Title: BNA7 (Kynurenine formamidase) in Saccharomyces cerevisiae

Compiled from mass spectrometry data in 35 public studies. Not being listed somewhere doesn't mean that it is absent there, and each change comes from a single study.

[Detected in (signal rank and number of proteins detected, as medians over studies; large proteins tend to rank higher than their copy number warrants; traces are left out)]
• cultured cells; rank 1800 of 3800 (34 studies, middle half 1400 to 2100)

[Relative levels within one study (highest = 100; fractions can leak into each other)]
• fractions of cultured cells: cytosol 100, 3,000 g pellet 9, 12,000 g pellet 9, 6,000 g pellet 9, down to 24,000 g pellet 6

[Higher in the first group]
• 37 °C for 60 min vs 25 °C, Hsf1-depleted Msn2/4-deleted cells [Saccharomyces cerevisiae cells]: 5.8× (n=3)
• desiccated and rehydrated soluble fraction vs total lysate [clarified lysate of Saccharomyces cerevisiae BY4742 cells from log-phase culture]: 2.5× (n=3)

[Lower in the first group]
• spe1 deletion vs wild type, both under 6 h nitrogen starvation [Saccharomyces cerevisiae BY4741 yeast cells]: 2× (n=4)
• strain YSy764 vs wild-type BY4741, both in SCG medium [Saccharomyces cerevisiae cells]: 1.6× (n=3)